# Xenopus tropicalis T-complex protein 1 subunit alpha (tcp1) [A0A6I8T009]

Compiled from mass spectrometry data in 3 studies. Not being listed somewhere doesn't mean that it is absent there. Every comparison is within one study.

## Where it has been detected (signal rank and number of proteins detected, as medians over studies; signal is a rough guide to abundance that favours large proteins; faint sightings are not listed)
* toe tip with claw: rank 280 of 2100 (1 study)
* toe tip: rank 330 of 2300 (1 study)
* back skin: rank 510 of 2100 (1 study)

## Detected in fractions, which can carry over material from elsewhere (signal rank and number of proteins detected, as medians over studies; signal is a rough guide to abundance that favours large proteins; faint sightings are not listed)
* skin, stratum corneum: rank 220 of 1200 (1 study)

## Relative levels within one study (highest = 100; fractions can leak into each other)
* toe tip with claw 100, toe tip 66, back skin 44

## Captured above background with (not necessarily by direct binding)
* anti-HA immunoprecipitates from stage 8 Xenopus tropicalis embryos | HA-E2f1 pull-down vs control pull-down | 3.4x (n=2)

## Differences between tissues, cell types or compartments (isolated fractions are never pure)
* Xenopus tropicalis | clawed inner toe tips vs back skin | 2.1x higher (n=3)